**FOXQ1 proximity partners in human HEK293T cells by TurboID biotin labelling**

FOXQ1 is a forkhead-box transcription factor that is aberrantly switched on in many cancers and has been proposed to boost Wnt/β-catenin target gene expression. To map the proteins near it, human HEK293T cells were transiently transfected with FOXQ1 fused at its N-terminus to TurboID. TurboID is an engineered biotin ligase that tags nearby proteins within minutes of biotin addition. After a 3-hour biotin treatment, biotinylated proteins were captured on streptavidin beads and compared with captures from cells expressing TurboID alone.

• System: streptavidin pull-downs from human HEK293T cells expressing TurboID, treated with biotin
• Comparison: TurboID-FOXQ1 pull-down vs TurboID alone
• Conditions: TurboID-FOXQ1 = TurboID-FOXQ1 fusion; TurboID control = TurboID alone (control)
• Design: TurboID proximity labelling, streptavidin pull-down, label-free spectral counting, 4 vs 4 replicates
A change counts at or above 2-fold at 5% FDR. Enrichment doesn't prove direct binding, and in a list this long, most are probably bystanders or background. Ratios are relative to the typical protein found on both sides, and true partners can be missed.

Of 1822 proteins tested, 133 were enriched.

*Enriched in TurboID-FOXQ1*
Symbol,Fold,Consistent replicates
MDC1,23-fold,4/4
ACIN1,20-fold,4/4
SPAG9,17-fold,4/4
YLPM1,16-fold,4/4
RANBP2,16-fold,4/4
RNF40,15-fold,4/4
SUGP2,14-fold,4/4
HCFC1,13-fold,4/4
PRRC2A,12-fold,4/4
ZNF638,12-fold,4/4
TPX2,11-fold,4/4
CCAR1,11-fold,4/4
MKI67,10-fold,4/4
CHAF1A,9.9-fold,4/4
TCOF1,9.8-fold,4/4
SART1,9.6-fold,4/4
GTF2I,9.5-fold,4/4
NUMA1,9.3-fold,4/4
AHCY,9.1-fold,4/4
POLR2A,8.9-fold,4/4
SHTN1,8.8-fold,4/4
RBM17,8.3-fold,4/4
CEP170,8.2-fold,4/4
CLINT1,8.2-fold,4/4
RBM10,8.1-fold,4/4
CHAMP1,7.8-fold,4/4
GIGYF2,7.7-fold,4/4
AFDN,7.6-fold,4/4
CHERP,7.5-fold,4/4
TFIP11,7.3-fold,4/4
SMARCC1,7.2-fold,4/4
ATXN2L,7.1-fold,4/4
RNF20,6.9-fold,4/4
BAG3,6.9-fold,4/4
ANKRD17,6.9-fold,4/4
SYMPK,6.8-fold,4/4
ILF2,6.7-fold,4/4
SDE2,6.6-fold,4/4
MAP3K7,6.6-fold,4/4
TOP2B,6.5-fold,4/4
TRIM33,6-fold,4/4
RBM26/RBM27,5.9-fold,4/4
MAP4,5.8-fold,4/4
ZC3H14,5.7-fold,4/4
CCDC6,5.7-fold,4/4
MSH6,5.6-fold,4/4
TCERG1,5.5-fold,4/4
GLYR1,5.5-fold,4/4
NUP214,5.5-fold,4/4
U2SURP,5.4-fold,4/4
GTF2F1,5.3-fold,4/4
SART3,5.3-fold,4/4
DHX8,5.3-fold,4/4
PRPF8,5.1-fold,4/4
SAFB,5.1-fold,4/4
SLX9,5-fold,4/4
CD2AP,4.9-fold,4/4
BAZ1B,4.9-fold,4/4
BCLAF1,4.8-fold,4/4
DNTTIP2,4.8-fold,4/4
SUPT6H,4.8-fold,4/4
PRPF19,4.7-fold,4/4
SAFB2,4.6-fold,4/4
TXN,4.6-fold,4/4
NOP14,4.6-fold,4/4
RBM25,4.5-fold,4/4
MRE11,4.5-fold,4/4
THRAP3,4.5-fold,4/4
FLNA,4.5-fold,4/4
CDC5L,4.4-fold,4/4
NUP153,4.4-fold,4/4
DOCK7,4.4-fold,4/4
ZFR,4.4-fold,4/4
KIF22,4.3-fold,4/4
SRSF11,4.3-fold,4/4
SRSF9,4.3-fold,4/4
RNF2,4.3-fold,4/4
SYAP1,4.2-fold,4/4
KIF4A/KIF4B,4.2-fold,4/4
UBAP2L,4.2-fold,4/4
AHCTF1,4.2-fold,4/4
SNW1,4.1-fold,4/4
RPAP3,4-fold,4/4
POLR2B,3.9-fold,4/4
SF3A1,3.9-fold,4/4
TRIP12,3.9-fold,4/4
NEFM,3.8-fold,4/4
EXOSC10,3.8-fold,4/4
HSPA6,3.8-fold,4/4
KIF11,3.8-fold,4/4
SLC4A1AP,3.7-fold,4/4
HELLS,3.6-fold,4/4
CHD4,3.5-fold,4/4
RAVER1,3.5-fold,4/4
SLTM,3.4-fold,4/4
WBP11,3.4-fold,4/4
SF3B2,3.3-fold,4/4
SCRIB,3.2-fold,4/4
SNRNP200,3-fold,4/4
EFTUD2,2.9-fold,4/4
PRPF3,2.9-fold,4/4
IK,2.9-fold,4/4
CSTF2,2.9-fold,4/4
RPA1,2.9-fold,4/4
CCAR2,2.8-fold,4/4
PRPF6,2.8-fold,4/4
PUM1,2.8-fold,4/4
EDC3,2.6-fold,4/4
SMARCA5/SMARCA1,2.5-fold,4/4
RRP1B,2.4-fold,4/4
TOP2A,2.4-fold,4/4
ADAR,2.1-fold,4/4
SF3B1,2.1-fold,4/4
EIF4G1,2.1-fold,4/4
TRIM28,2-fold,4/4

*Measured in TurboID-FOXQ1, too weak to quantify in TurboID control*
Gene,Replicates detected
FOXQ1,4/4
UTP14A,4/4
PRPF40A,4/4
HEXIM1,4/4
PPP1R10,4/4
WDHD1,4/4
TJP1,4/4
BRD4,4/4
AMOT,4/4
RPRD2,4/4
ELOA,4/4
IWS1,4/4
DIDO1,4/4
INCENP,4/4
DLGAP5,4/4
ZCCHC8,4/4
WIZ,4/4
SPDL1,4/4

Most proteins enriched by the fusion are nuclear and fall into chromatin and transcription machinery (POLR2A, BRD4, HEXIM1, ELOA, IWS1, GTF2I, HCFC1) and pre-mRNA splicing factors (SART1, RBM17, RBM10, PRPF40A, CHERP). This fits a DNA-bound transcription factor. Proximity labelling reports neighbours rather than direct binders, and the bait was transiently overexpressed; junctional proteins such as TJP1, AMOT and afadin may reflect labelling before the fusion reaches the nucleus.